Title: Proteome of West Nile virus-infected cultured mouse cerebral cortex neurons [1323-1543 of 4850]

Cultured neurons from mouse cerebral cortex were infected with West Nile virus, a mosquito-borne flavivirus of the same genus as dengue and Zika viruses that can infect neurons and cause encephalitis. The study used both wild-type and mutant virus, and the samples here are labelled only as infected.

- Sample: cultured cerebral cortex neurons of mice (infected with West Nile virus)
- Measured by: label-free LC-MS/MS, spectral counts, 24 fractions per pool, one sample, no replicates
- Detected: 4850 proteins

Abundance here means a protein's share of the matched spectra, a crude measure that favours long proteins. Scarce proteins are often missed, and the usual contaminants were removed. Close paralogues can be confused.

Ubfd1 (Ubiquitin domain-containing protein UBFD1): 170 ppm; Klc2 (Kinesin light chain 2): 170 ppm; Bpnt2 (Golgi-resident adenosine 3',5'-bisphosphate 3'-phosphatase): 170 ppm; Mthfd1l (Monofunctional C1-tetrahydrofolate synthase, mitochondrial): 170 ppm; Ppp1r14b (Protein phosphatase 1 regulatory subunit 14B): 170 ppm; Dlg2 (Disks large homolog 2): 170 ppm; Irgq (Immunity-related GTPase family Q protein): 170 ppm; Samhd1 (Deoxynucleoside triphosphate triphosphohydrolase SAMHD1): 170 ppm; Hbs1l (HBS1-like protein): 170 ppm; Rps19 (Small ribosomal subunit protein eS19): 170 ppm; Tcof1 (Treacle protein): 170 ppm; Gmfb/Gmfg (Glia maturation factor beta): 170 ppm; Smc4 (Structural maintenance of chromosomes protein 4): 170 ppm; Cdv3 (Protein CDV3): 170 ppm; Pcmt1 (Protein-L-isoaspartate(D-aspartate) O-methyltransferase): 170 ppm; Thumpd1 (THUMP domain-containing protein 1): 170 ppm; Hmgcl (Hydroxymethylglutaryl-CoA lyase, mitochondrial): 170 ppm; Gucy1b1 (Guanylate cyclase soluble subunit beta-1): 170 ppm; Acbd3 (Golgi resident protein GCP60): 170 ppm; Fermt2 (Fermitin family homolog 2): 170 ppm; Pip4k2b (Phosphatidylinositol 5-phosphate 4-kinase type-2 beta): 170 ppm; Wdr11 (WD repeat-containing protein 11): 170 ppm; Ankrd28 (Serine/threonine-protein phosphatase 6 regulatory ankyrin repeat subunit A): 170 ppm; Abcd3 (ATP-binding cassette sub-family D member 3): 170 ppm; Wiz (Protein Wiz): 170 ppm; Rps20 (Small ribosomal subunit protein uS10): 170 ppm; L1cam (Neural cell adhesion molecule L1): 170 ppm.
Sf3a2 (Splicing factor 3A subunit 2): 170 ppm; Spin1 (Spindlin-1): 170 ppm; Sec23b (Protein transport protein Sec23B): 170 ppm; Tia1 (Cytotoxic granule associated RNA binding protein TIA1): 170 ppm; Rbm4b (RNA-binding protein 4B): 170 ppm; Atp1a2 (Sodium/potassium-transporting ATPase subunit alpha-2): 170 ppm; Cops5 (COP9 signalosome complex subunit 5): 170 ppm; Dek (Protein DEK): 170 ppm; Kctd12 (BTB/POZ domain-containing protein KCTD12): 170 ppm; Psap (Prosaposin): 170 ppm; Ep400 (E1A-binding protein p400): 170 ppm; Tmsb4x (Thymosin beta-4): 170 ppm; Gsr (Glutathione reductase, mitochondrial): 170 ppm; Akr1b1 (Aldo-keto reductase family 1 member B1): 170 ppm; Ube2k (Ubiquitin-conjugating enzyme E2 K): 170 ppm; Ftl1 (Ferritin light chain 1): 170 ppm; Nisch (Nischarin): 170 ppm; Fto (Alpha-ketoglutarate-dependent dioxygenase FTO): 170 ppm; Tdrkh (Tudor and KH domain-containing protein): 170 ppm; Lrpap1 (Alpha-2-macroglobulin receptor-associated protein): 170 ppm; Top3b (DNA topoisomerase 3-beta-1): 170 ppm; Cplx1 (Complexin-1): 170 ppm; Nvl (Nuclear valosin-containing protein-like): 170 ppm; Map2k1/Map2k2 (Dual specificity mitogen-activated protein kinase kinase 1): 170 ppm; Mmut (Methylmalonyl-CoA mutase, mitochondrial): 170 ppm; Cycs (Cytochrome c, somatic): 170 ppm; Phf14 (PHD finger protein 14): 160 ppm.
Bcas2 (Pre-mRNA-splicing factor SPF27): 160 ppm; Smarce1 (SWI/SNF-related matrix-associated actin-dependent regulator of chromatin subfamily E member 1): 160 ppm; Vcpip1 (Deubiquitinating protein VCPIP1): 160 ppm; Wdr6 (tRNA (34-2'-O)-methyltransferase regulator WDR6): 160 ppm; Gsto1 (Glutathione S-transferase omega-1): 160 ppm; Ptk2 (Focal adhesion kinase 1): 160 ppm; Prkaca (cAMP-dependent protein kinase catalytic subunit alpha): 160 ppm; Ube2n (Ubiquitin-conjugating enzyme E2 N): 160 ppm; Dlgap4 (Disks large-associated protein 4): 160 ppm; Cox6b1 (Cytochrome c oxidase subunit 6B1): 160 ppm; Ciapin1 (Anamorsin): 160 ppm; Mvb12b (Multivesicular body subunit 12B): 160 ppm; Aldh4a1 (Delta-1-pyrroline-5-carboxylate dehydrogenase, mitochondrial): 160 ppm; Tuba1b (Tubulin alpha-1B chain): 160 ppm; Vps45 (Vacuolar protein sorting-associated protein 45): 160 ppm; Rlbp1 (Retinaldehyde-binding protein 1): 160 ppm; Septin6 (Septin-6): 160 ppm; Srsf2 (Serine/arginine-rich splicing factor 2): 160 ppm; Grb2 (Growth factor receptor-bound protein 2): 160 ppm; Inpp4a (Inositol polyphosphate-4-phosphatase type I A): 160 ppm; Sarnp (SAP domain-containing ribonucleoprotein): 160 ppm; Zmym4 (Zinc finger MYM-type protein 4): 160 ppm; Sacm1l (Phosphatidylinositol-3-phosphatase SAC1): 160 ppm; Mecr (Enoyl-[acyl-carrier-protein] reductase, mitochondrial): 160 ppm; Rab6b (Ras-related protein Rab-6B): 160 ppm; Pgm2l1 (Glucose 1,6-bisphosphate synthase): 160 ppm; Ddx39a (ATP-dependent RNA helicase DDX39A): 160 ppm.
Gria2 (Glutamate receptor 2): 160 ppm; Cluh (Clustered mitochondria protein homolog): 160 ppm; RtcA (RNA 3'-terminal phosphate cyclase): 160 ppm; Rpl38 (Large ribosomal subunit protein eL38): 160 ppm; Sumo2 (Small ubiquitin-related modifier 2): 160 ppm; Gna11 (Guanine nucleotide-binding protein subunit alpha-11): 160 ppm; Aimp2 (Aminoacyl tRNA synthase complex-interacting multifunctional protein 2): 160 ppm; Akt1 (RAC-alpha serine/threonine-protein kinase): 160 ppm; Usp15 (Ubiquitin carboxyl-terminal hydrolase 15): 160 ppm; Gsn (Gelsolin): 160 ppm; Elac2 (Zinc phosphodiesterase ELAC protein 2): 160 ppm; Gga1 (ADP-ribosylation factor-binding protein GGA1): 160 ppm; Satb2 (DNA-binding protein SATB2): 160 ppm; Nif3l1 (NIF3-like protein 1): 160 ppm; Trnt1 (CCA tRNA nucleotidyltransferase 1, mitochondrial): 160 ppm; Cdh2 (Cadherin-2): 160 ppm; Gng2 (Guanine nucleotide-binding protein G(I)/G(S)/G(O) subunit gamma-2): 160 ppm; Palm (Paralemmin-1): 160 ppm; Os9 (Protein OS-9): 160 ppm; Luc7l (Putative RNA-binding protein Luc7-like 1): 160 ppm; Pcm1 (Pericentriolar material 1 protein): 160 ppm; Mat2a (S-adenosylmethionine synthase isoform type-2): 160 ppm; Slc25a22/Slc25a18 (Mitochondrial glutamate carrier 1): 160 ppm; Arrb1 (Beta-arrestin-1): 160 ppm; Dnajc2 (DnaJ homolog subfamily C member 2): 160 ppm; Iars2 (Isoleucine--tRNA ligase, mitochondrial): 160 ppm; Vat1 (Synaptic vesicle membrane protein VAT-1 homolog): 160 ppm.
Dbt (Lipoamide acyltransferase component of branched-chain alpha-keto acid dehydrogenase complex, mitochondrial): 160 ppm; Rapgef2 (Rap guanine nucleotide exchange factor 2): 160 ppm; Prepl (Prolyl endopeptidase-like): 160 ppm; Pdxdc1 (Pyridoxal-dependent decarboxylase domain-containing protein 1): 160 ppm; Myo6 (Unconventional myosin-VI): 160 ppm; Ago1 (Protein argonaute-1): 160 ppm; Hdgfl3 (Hepatoma-derived growth factor-related protein 3): 160 ppm; Smu1 (WD40 repeat-containing protein SMU1): 160 ppm; Mprip (Myosin phosphatase Rho-interacting protein): 160 ppm; Rock2 (Rho-associated protein kinase 2): 160 ppm; Syngap1 (Ras/Rap GTPase-activating protein SynGAP): 160 ppm; Cdk11b (Cyclin-dependent kinase 11B): 160 ppm; Tnpo3 (Transportin-3): 160 ppm; Nrbp1 (Nuclear receptor-binding protein): 160 ppm; Eml4 (Echinoderm microtubule-associated protein-like 4): 160 ppm; Srpk2 (SRSF protein kinase 2): 160 ppm; Ctbp2 (C-terminal-binding protein 2): 160 ppm; Sap18 (Histone deacetylase complex subunit SAP18): 160 ppm; Tmed9 (Transmembrane emp24 domain-containing protein 9): 160 ppm; Agps (Alkyldihydroxyacetonephosphate synthase, peroxisomal): 160 ppm; Prdx3 (Thioredoxin-dependent peroxide reductase, mitochondrial): 160 ppm; Chtop (Chromatin target of PRMT1 protein): 160 ppm; Exoc6b (Exocyst complex component 6B): 160 ppm; Rtf1 (RNA polymerase-associated protein RTF1 homolog): 160 ppm; Ank3 (Ankyrin-3): 160 ppm; Virma (Protein virilizer homolog): 160 ppm; Clptm1 (Putative lipid scramblase CLPTM1): 160 ppm.
Snx27 (Sorting nexin-27): 160 ppm; Llgl1 (Lethal(2) giant larvae protein homolog 1): 160 ppm; Arfgef1 (Brefeldin A-inhibited guanine nucleotide-exchange protein 1): 160 ppm; Stx7 (Syntaxin-7): 160 ppm; Cdc16 (Cell division cycle protein 16 homolog): 160 ppm; Itgb1 (Integrin beta-1): 160 ppm; Ide (Insulin-degrading enzyme): 160 ppm; Rpl37a (Large ribosomal subunit protein eL43): 160 ppm; Zc3h4 (Zinc finger CCCH domain-containing protein 4): 160 ppm; Camk2d (Calcium/calmodulin-dependent protein kinase type II subunit delta): 160 ppm; Rps6ka5 (Ribosomal protein S6 kinase alpha-5): 160 ppm; Stub1 (E3 ubiquitin-protein ligase CHIP): 160 ppm; Ipo4 (Importin-4): 160 ppm; Gfpt1 (Glutamine--fructose-6-phosphate aminotransferase [isomerizing] 1): 160 ppm; Mms19 (MMS19 nucleotide excision repair protein homolog): 160 ppm; Brsk1 (Serine/threonine-protein kinase BRSK1): 160 ppm; Eif2a (Eukaryotic translation initiation factor 2A): 160 ppm; Eloc (Elongin-C): 160 ppm; Dpf1 (Zinc finger protein neuro-d4): 160 ppm; Gfm1 (Elongation factor G, mitochondrial): 160 ppm; Maoa (Amine oxidase [flavin-containing] A): 160 ppm; Scyl2 (SCY1-like protein 2): 150 ppm; Snx1 (Sorting nexin-1): 150 ppm; Pdcd11 (Protein RRP5 homolog): 150 ppm; Stx1a (Syntaxin-1A): 150 ppm; Sec23ip (SEC23-interacting protein): 150 ppm; Wdr82 (WD repeat-containing protein 82): 150 ppm.
Sar1b (Small COPII coat GTPase SAR1B): 150 ppm; Xab2 (Pre-mRNA-splicing factor SYF1): 150 ppm; Atl1 (Atlastin-1): 150 ppm; Sgpl1 (Sphingosine-1-phosphate lyase 1): 150 ppm; Rab35 (Ras-related protein Rab-35): 150 ppm; Tnks1bp1 (182 kDa tankyrase-1-binding protein): 150 ppm; Nup160 (Nuclear pore complex protein Nup160): 150 ppm; Shroom2 (Protein Shroom2): 150 ppm; Smarcd1 (SWI/SNF-related matrix-associated actin-dependent regulator of chromatin subfamily D member 1): 150 ppm; Vapb (Vesicle-associated membrane protein-associated protein B): 150 ppm; Nudt21 (Cleavage and polyadenylation specificity factor subunit 5): 150 ppm; Afg3l2 (Mitochondrial inner membrane m-AAA protease component AFG3L2): 150 ppm; Snx2 (Sorting nexin-2): 150 ppm; Ndufv2 (NADH dehydrogenase [ubiquinone] flavoprotein 2, mitochondrial): 150 ppm; Akr7a2 (Aflatoxin B1 aldehyde reductase member 2): 150 ppm; Dnajb11 (DnaJ homolog subfamily B member 11): 150 ppm; Rpl28 (Large ribosomal subunit protein eL28): 150 ppm; Rbm22 (Pre-mRNA-splicing factor RBM22): 150 ppm; Eif2b4 (Translation initiation factor eIF2B subunit delta): 150 ppm; Pcca (Propionyl-CoA carboxylase alpha chain, mitochondrial): 150 ppm; Rap1a/Rap1b (Ras-related protein Rap-1A): 150 ppm; Map1s (Microtubule-associated protein 1S): 150 ppm; Rps15a (Small ribosomal subunit protein uS8): 150 ppm; Cops6 (COP9 signalosome complex subunit 6): 150 ppm; Ak3 (GTP:AMP phosphotransferase AK3, mitochondrial): 150 ppm; Wdr5 (WD repeat-containing protein 5): 150 ppm; Cul4b (Cullin-4B): 150 ppm.
Cplx2 (Complexin-2): 150 ppm; CALM_MOUSE (Calmodulin): 150 ppm; Taok1 (Serine/threonine-protein kinase TAO1): 150 ppm; Fip1l1 (Pre-mRNA 3'-end-processing factor FIP1): 150 ppm; Ehmt2 (Histone-lysine N-methyltransferase EHMT2): 150 ppm; Lsm7 (U6 snRNA-associated Sm-like protein LSm7): 150 ppm; Zcchc8 (Zinc finger CCHC domain-containing protein 8): 150 ppm; Suclg1 (Succinate--CoA ligase [ADP/GDP-forming] subunit alpha, mitochondrial): 150 ppm; Cyp51a1 (Lanosterol 14-alpha demethylase): 150 ppm; Atp6v1c1 (V-type proton ATPase subunit C 1): 150 ppm; Ndufa8 (NADH dehydrogenase [ubiquinone] 1 alpha subcomplex subunit 8): 150 ppm; Vps53 (Vacuolar protein sorting-associated protein 53 homolog): 150 ppm; Emd (Emerin): 150 ppm; Hist2h2aa1/H2ac20 (Histone H2A type 2-A): 150 ppm; Aldh7a1 (Alpha-aminoadipic semialdehyde dehydrogenase): 150 ppm; Drg2 (Developmentally-regulated GTP-binding protein 2): 150 ppm; Rab18 (Ras-related protein Rab-18): 150 ppm; Cntn1 (Contactin-1): 150 ppm; Cand2 (Cullin-associated NEDD8-dissociated protein 2): 150 ppm; Pmpca (Mitochondrial-processing peptidase subunit alpha): 150 ppm; Arpc5 (Actin-related protein 2/3 complex subunit 5): 150 ppm; Gak (Cyclin-G-associated kinase): 150 ppm; Igf2bp1 (Insulin-like growth factor 2 mRNA-binding protein 1): 150 ppm; Nup214 (Nuclear pore complex protein Nup214): 150 ppm; Agk (Acylglycerol kinase, mitochondrial): 150 ppm; Uchl5 (Ubiquitin carboxyl-terminal hydrolase isozyme L5): 150 ppm; Rbm10 (RNA-binding protein 10): 150 ppm.
Usp19 (Ubiquitin carboxyl-terminal hydrolase 19): 150 ppm; Camkk2 (Calcium/calmodulin-dependent protein kinase kinase 2): 150 ppm; Gna13 (Guanine nucleotide-binding protein subunit alpha-13): 150 ppm; Fkbp1a (Peptidyl-prolyl cis-trans isomerase FKBP1A): 150 ppm; Nup107 (Nuclear pore complex protein Nup107): 150 ppm.